## KNG1 – Kininogen 1 in Macaca mulatta

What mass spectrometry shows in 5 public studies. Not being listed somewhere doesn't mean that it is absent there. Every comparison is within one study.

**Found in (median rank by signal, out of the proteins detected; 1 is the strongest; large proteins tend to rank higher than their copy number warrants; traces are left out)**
femoral vein | #390 of 3300 (1 study)
seminal plasma | #420 of 1600 (1 study)
carotid artery | #690 of 4500 (1 study)
femoral artery | #720 of 3500 (1 study)
aortic arch | #1100 of 4800 (1 study)
skin of back | #1100 of 5300 (1 study)
cerebrospinal fluid | #430 of 750 (1 study)
uterus | #1100 of 4800 (1 study)
thyroid gland | #1200 of 5000 (1 study)
lung | #1400 of 6200 (1 study)
liver | #1200 of 4900 (1 study)
heart | #1000 of 3300 (1 study)
kidney | #1400 of 5900 (1 study)
ovary | #1400 of 4400 (1 study)
duodenum | #1700 of 5900 (1 study)
cecum | #2000 of 6500 (1 study)
thymus | #2100 of 6800 (1 study)
spleen | #2100 of 6400 (1 study)
adrenal gland | #2300 of 7100 (1 study)
stomach | #2200 of 6600 (1 study)
fallopian tube | #2200 of 6400 (1 study)
facial skin | #1800 of 3400 (1 study)
pituitary gland | #2800 of 7200 (1 study)
ileocecum | #2600 of 5300 (1 study)
pancreas | #3100 of 5300 (1 study)

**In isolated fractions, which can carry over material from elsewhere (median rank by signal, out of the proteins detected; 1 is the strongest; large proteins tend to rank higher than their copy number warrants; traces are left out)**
amniotic fluid, depleted of abundant proteins | #50 of 1300 (1 study)
blood plasma, depleted of abundant proteins | #26 of 300 (1 study)

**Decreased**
gestation day 110 vs day 85, in albumin-depleted amniotic fluid from pregnant rhesus macaques: 1.5-fold (n=7)